== Streptomyces coelicolor UvrABC system protein A (uvrA) [Q9Z507] ==

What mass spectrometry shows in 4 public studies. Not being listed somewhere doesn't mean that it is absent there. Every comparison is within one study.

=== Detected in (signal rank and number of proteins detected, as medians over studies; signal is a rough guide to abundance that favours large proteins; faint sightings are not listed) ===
cultured cells: rank 700 of 1800 (3 studies, 420 to 1100)

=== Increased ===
strain 2H1A vs wild type [Streptomyces coelicolor colonies grown on SFM agar]: 1.6x (n=3)
tetracycline (0.25 µg/ml, 2 h) vs untreated, in wild type [70S ribosome fractions from wild-type Streptomyces coelicolor A3(2) cells]: 1.6x (n=4)

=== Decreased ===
65 h vs 33 h after inoculation (after vs before phosphate depletion) [mycelium of Streptomyces coelicolor M1152 from batch fermentations]: 2.2x (n=3)
wblC deletion vs wild type, both treated with tetracycline [70S ribosome fractions from Streptomyces coelicolor A3(2) wblC deletion mutant cells vs 70S ribosome fractions from wild-type Streptomyces coelicolor A3(2) cells]: 1.9x (n=4)